## NCF4 (Neutrophil cytosol factor 4 isoform X3) in Sus scrofa

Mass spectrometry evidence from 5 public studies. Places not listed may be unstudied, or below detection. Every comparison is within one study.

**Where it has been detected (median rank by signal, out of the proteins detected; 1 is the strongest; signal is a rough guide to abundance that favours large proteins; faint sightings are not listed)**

* airway leukocytes [no. 920 of 2400 (1 study)]
* lung [no. 1900 of 6100 (1 study)]
* peripheral blood mononuclear cells [no. 1500 of 2800 (1 study)]
* lung [no. 2300 of 4600 (1 study)]

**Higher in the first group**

* born to hyperglycemic mothers vs born to normoglycemic mothers, in liver of 3-day-old wild-type piglets: 1.5-fold (n=9)